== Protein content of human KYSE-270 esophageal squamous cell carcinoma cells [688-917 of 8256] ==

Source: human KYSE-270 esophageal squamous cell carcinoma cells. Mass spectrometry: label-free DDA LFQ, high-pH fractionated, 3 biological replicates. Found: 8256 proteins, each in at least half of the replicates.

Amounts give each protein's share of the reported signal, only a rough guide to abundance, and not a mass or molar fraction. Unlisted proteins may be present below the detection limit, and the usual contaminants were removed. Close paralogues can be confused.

gene,protein,amount (ppm)
RAD23B,UV excision repair protein RAD23 homolog B,280
SEPTIN11,Septin-11,280
IARS1,"Isoleucine--tRNA ligase, cytoplasmic",280
INA,Alpha-internexin,280
NCLN,BOS complex subunit NCLN,280
SFXN1,Sideroflexin-1,280
GCSH,"Glycine cleavage system H protein, mitochondrial",280
WDHD1,WD repeat and HMG-box DNA-binding protein 1,280
EIF2A,Eukaryotic translation initiation factor 2A,280
NPEPPS,Puromycin-sensitive aminopeptidase,280
RANGAP1,Ran GTPase-activating protein 1,280
RNF20,E3 ubiquitin-protein ligase BRE1A,280
MRPS27,Small ribosomal subunit protein mS27,280
PCYOX1,Prenylcysteine oxidase 1,280
DNM2,Dynamin-2,280
RRS1,Ribosome biogenesis regulatory protein homolog,270
RPL23,Large ribosomal subunit protein uL14,270
PSMD7,26S proteasome non-ATPase regulatory subunit 7,270
MRPS22,Small ribosomal subunit protein mS22,270
CRYZ,Quinone oxidoreductase,270
RCN1,Reticulocalbin-1,270
HDGF,Hepatoma-derived growth factor,270
AARS1,"Alanine--tRNA ligase, cytoplasmic",270
PRPF3,U4/U6 small nuclear ribonucleoprotein Prp3,270
LGALS3BP,Galectin-3-binding protein,270
EMD,Emerin,270
NDUFS3,"NADH dehydrogenase [ubiquinone] iron-sulfur protein 3, mitochondrial",270
HNRNPUL1,Heterogeneous nuclear ribonucleoprotein U-like protein 1,270
CPT1A,"Carnitine O-palmitoyltransferase 1, liver isoform",270
PDHB,"Pyruvate dehydrogenase E1 component subunit beta, mitochondrial",270
GPC4,Glypican-4,270
HSD17B12,Very-long-chain 3-oxoacyl-CoA reductase,270
SRSF7,Serine/arginine-rich splicing factor 7,270
SSR1,Translocon-associated protein subunit alpha,270
SUPT6H,Transcription elongation factor SPT6,270
HLA-B,"HLA class I histocompatibility antigen, B alpha chain",270
CTNNBL1,Beta-catenin-like protein 1,270
PTCD3,Small ribosomal subunit protein mS39,270
NUDT21,Cleavage and polyadenylation specificity factor subunit 5,270
GNAI2,Guanine nucleotide-binding protein G(i) subunit alpha-2,270
VRK1,Serine/threonine-protein kinase VRK1,270
RPS5,Small ribosomal subunit protein uS7,270
RPL35A,Large ribosomal subunit protein eL33,260
FAF2,FAS-associated factor 2,260
HSD17B4,Peroxisomal multifunctional enzyme type 2,260
BUB3,Mitotic checkpoint protein BUB3,260
CORO1C,Coronin-1C,260
TMEM43,Transmembrane protein 43,260
DBT,"Lipoamide acyltransferase component of branched-chain alpha-keto acid dehydrogenase complex, mitochondrial",260
PGAM5,"Serine/threonine-protein phosphatase PGAM5, mitochondrial",260
PPA1,Inorganic pyrophosphatase,260
CKAP5,Cytoskeleton-associated protein 5,260
PDHA1,"Pyruvate dehydrogenase E1 component subunit alpha, somatic form, mitochondrial",260
WDR36,WD repeat-containing protein 36,260
CDC42,Cell division control protein 42 homolog,260
PSMD13,26S proteasome non-ATPase regulatory subunit 13,260
PFKP,"ATP-dependent 6-phosphofructokinase, platelet type",260
ABCD3,ATP-binding cassette sub-family D member 3,260
CTBP2,C-terminal-binding protein 2,260
FAM162A,Protein FAM162A,260
SMC4,Structural maintenance of chromosomes protein 4,260
TOMM40,Mitochondrial import receptor subunit TOM40 homolog,260
SMARCC2,SWI/SNF complex subunit SMARCC2,260
MYL12A/MYL12B,Myosin regulatory light chain 12A,260
UCHL1,Ubiquitin carboxyl-terminal hydrolase isozyme L1,260
MIF,Macrophage migration inhibitory factor,260
SAMM50,Sorting and assembly machinery component 50 homolog,260
TCERG1,Transcription elongation regulator 1,260
HADH,"Hydroxyacyl-coenzyme A dehydrogenase, mitochondrial",260
RBM4,RNA-binding protein 4,260
LTA4H,Leukotriene A-4 hydrolase,260
AGK,"Acylglycerol kinase, mitochondrial",250
NOLC1,Nucleolar and coiled-body phosphoprotein 1,250
COX5B,"Cytochrome c oxidase subunit 5B, mitochondrial",250
CAPRIN1,Caprin-1,250
HP1BP3,Heterochromatin protein 1-binding protein 3,250
HAT1,Histone acetyltransferase type B catalytic subunit,250
LAMB1,Laminin subunit beta-1,250
GSTP1,Glutathione S-transferase P,250
MRPL12,Large ribosomal subunit protein bL12m,250
IDH3G,"Isocitrate dehydrogenase [NAD] subunit gamma, mitochondrial",250
IGF2BP2,Insulin-like growth factor 2 mRNA-binding protein 2,250
COL12A1,Collagen alpha-1(XII) chain,250
TMX1,Thioredoxin-related transmembrane protein 1,250
AQR,RNA helicase aquarius,250
MPHOSPH10,U3 small nucleolar ribonucleoprotein protein MPP10,250
STOML2,"Stomatin-like protein 2, mitochondrial",250
NSUN2,RNA cytosine C(5)-methyltransferase NSUN2,250
TAF15,TATA-binding protein-associated factor 2N,250
H1-10,Histone H1.10,250
WDR43,WD repeat-containing protein 43,250
PAICS,Bifunctional phosphoribosylaminoimidazole carboxylase/phosphoribosylaminoimidazole succinocarboxamide synthetase,250
RNF40,E3 ubiquitin-protein ligase BRE1B,250
MAT2A,S-adenosylmethionine synthase isoform type-2,250
NUCB1,Nucleobindin-1,250
NOC4L,Nucleolar complex protein 4 homolog,250
DHRS7,Dehydrogenase/reductase SDR family member 7,250
PUM3,Pumilio homolog 3,250
TMED9,Transmembrane emp24 domain-containing protein 9,250
EPB41L3,Band 4.1-like protein 3,250
RPL34,Large ribosomal subunit protein eL34,250
HDAC1,Histone deacetylase 1,240
KPNA4,Importin subunit alpha-3,240
GLRX3,Glutaredoxin-3,240
SUB1,Activated RNA polymerase II transcriptional coactivator p15,240
SNU13,NHP2-like protein 1,240
MTA2,Metastasis-associated protein MTA2,240
ATIC,Bifunctional purine biosynthesis protein ATIC,240
ACTR3,Actin-related protein 3,240
ACSL3,Fatty acid CoA ligase Acsl3,240
ERP29,Endoplasmic reticulum resident protein 29,240
EIF5,Eukaryotic translation initiation factor 5,240
CAST,Calpastatin,240
EMG1,Ribosomal RNA small subunit methyltransferase NEP1,240
BCLAF1,Bcl-2-associated transcription factor 1,240
LETM1,Mitochondrial proton/calcium exchanger protein,240
PYCR1,"Pyrroline-5-carboxylate reductase 1, mitochondrial",240
AHCTF1,Protein ELYS,240
URB1,Nucleolar pre-ribosomal-associated protein 1,240
RPL26,Large ribosomal subunit protein uL24,240
LYAR,Cell growth-regulating nucleolar protein,240
BAZ1A,Bromodomain adjacent to zinc finger domain protein 1A,240
PSMB1,Proteasome subunit beta type-1,240
DPYSL2,Dihydropyrimidinase-related protein 2,240
SCFD1,Sec1 family domain-containing protein 1,240
NOC3L,Nucleolar complex protein 3 homolog,240
RAD21,Double-strand-break repair protein rad21 homolog,230
SSBP1,"Single-stranded DNA-binding protein, mitochondrial",230
CCAR1,Cell division cycle and apoptosis regulator protein 1,230
EIF2S2,Eukaryotic translation initiation factor 2 subunit 2,230
RPL23A,Large ribosomal subunit protein uL23,230
POLA1,DNA polymerase alpha catalytic subunit,230
LAMB3,Laminin subunit beta-3,230
NOL10,Nucleolar protein 10,230
ZNF326,DBIRD complex subunit ZNF326,230
ATP6V1A,V-type proton ATPase catalytic subunit A,230
SRSF2,Serine/arginine-rich splicing factor 2,230
UMPS,Uridine 5'-monophosphate synthase,230
PSPC1,Paraspeckle component 1,230
UBR4,E3 ubiquitin-protein ligase UBR4,230
SMARCC1,SWI/SNF complex subunit SMARCC1,230
NOL6,Nucleolar protein 6,230
H1-3,Histone H1.3,230
NCAPD2,Condensin complex subunit 1,230
DAP3,Small ribosomal subunit protein mS29,230
SLC25A11,Mitochondrial 2-oxoglutarate/malate carrier protein,230
SDF4,45 kDa calcium-binding protein,230
CLPX,"ATP-dependent clpX-like chaperone, mitochondrial",230
RAB2A,Ras-related protein Rab-2A,230
TCOF1,Treacle protein,230
SPTBN2,"Spectrin beta chain, non-erythrocytic 2",230
TFAM,"Transcription factor A, mitochondrial",230
RPL30,Large ribosomal subunit protein eL30,230
IARS2,"Isoleucine--tRNA ligase, mitochondrial",230
NCEH1,Neutral cholesterol ester hydrolase 1,230
RFC4,Replication factor C subunit 4,230
KIFC1,Kinesin-like protein KIFC1,230
DCTN1,Dynactin subunit 1,230
FUBP3,Far upstream element-binding protein 3,230
DLAT,"Dihydrolipoyllysine-residue acetyltransferase component of pyruvate dehydrogenase complex, mitochondrial",230
RIOX1,Ribosomal oxygenase 1,230
PTBP3,Polypyrimidine tract-binding protein 3,230
PLOD2,"Procollagen-lysine,2-oxoglutarate 5-dioxygenase 2",230
SUPT5H,Transcription elongation factor SPT5,230
NOL11,Nucleolar protein 11,230
CPS1,"Carbamoyl-phosphate synthase [ammonia], mitochondrial",230
HDHD5,Haloacid dehalogenase-like hydrolase domain-containing 5,230
NDUFA9,"NADH dehydrogenase [ubiquinone] 1 alpha subcomplex subunit 9, mitochondrial",230
THOC2,THO complex subunit 2,230
PSMD12,26S proteasome non-ATPase regulatory subunit 12,230
RFC3,Replication factor C subunit 3,230
PYGL,"Glycogen phosphorylase, liver form",230
H1-4,Histone H1.4,220
VPS35,Vacuolar protein sorting-associated protein 35,220
FAM83H,Protein FAM83H,220
EDC4,Enhancer of mRNA-decapping protein 4,220
TXNDC12,Thioredoxin domain-containing protein 12,220
ACACA,Acetyl-CoA carboxylase 1,220
SRSF9,Serine/arginine-rich splicing factor 9,220
EMC1,ER membrane protein complex subunit 1,220
UTP15,U3 small nucleolar RNA-associated protein 15 homolog,220
NDUFB10,NADH dehydrogenase [ubiquinone] 1 beta subcomplex subunit 10,220
SF1,Splicing factor 1,220
GNAI3,Guanine nucleotide-binding protein G(i) subunit alpha-3,220
NME2,Nucleoside diphosphate kinase B,220
IFI16,Gamma-interferon-inducible protein 16,220
POP1,Ribonucleases P/MRP protein subunit POP1,220
GAR1,H/ACA ribonucleoprotein complex subunit 1,220
PML,Protein PML,220
UBR5,E3 ubiquitin-protein ligase UBR5,220
RBM28,RNA-binding protein 28,220
TRIM29,Tripartite motif-containing protein 29,220
NIFK,MKI67 FHA domain-interacting nucleolar phosphoprotein,220
CMAS,N-acylneuraminate cytidylyltransferase,220
CPSF6,Cleavage and polyadenylation specificity factor subunit 6,220
TACSTD2,Tumor-associated calcium signal transducer 2,220
DHX30,ATP-dependent RNA helicase DHX30,220
SOD2,"Superoxide dismutase [Mn], mitochondrial",220
AHSA1,Activator of 90 kDa heat shock protein ATPase homolog 1,220
SLC12A7,Solute carrier family 12 member 7,220
CHERP,Calcium homeostasis endoplasmic reticulum protein,220
SNRNP40,U5 small nuclear ribonucleoprotein 40 kDa protein,220
PSMB4,Proteasome subunit beta type-4,220
TM9SF2,Transmembrane 9 superfamily member 2,220
IDH3B,"Isocitrate dehydrogenase [NAD] subunit beta, mitochondrial",220
KIF5B,Kinesin-1 heavy chain,210
AIMP1,Aminoacyl tRNA synthase complex-interacting multifunctional protein 1,210
RBM8A,RNA-binding protein 8A,210
DARS2,"Aspartate--tRNA ligase, mitochondrial",210
PGM1,Phosphoglucomutase-1,210
L1RE1,LINE-1 retrotransposable element ORF1 protein,210
TXN,Thioredoxin,210
SYMPK,Symplekin,210
INTS3,Integrator complex subunit 3,210
GARS1,Glycine--tRNA ligase,210
POR,NADPH--cytochrome P450 reductase,210
RAD50,DNA repair protein RAD50,210
RNH1,Ribonuclease inhibitor,210
CNN2,Calponin-2,210
NCBP1,Nuclear cap-binding protein subunit 1,210
CTTN,Src substrate cortactin,210
FLOT2,Flotillin-2,210
POLR1A,DNA-directed RNA polymerase I subunit RPA1,210
PLXND1,Plexin-D1,210
EIF6,Eukaryotic translation initiation factor 6,210
NSF,Vesicle-fusing ATPase,210
SLC2A1,"Solute carrier family 2, facilitated glucose transporter member 1",210
COPE,Coatomer subunit epsilon,210
MTPAP,"Poly(A) RNA polymerase, mitochondrial",210
CTSB,Cathepsin B,210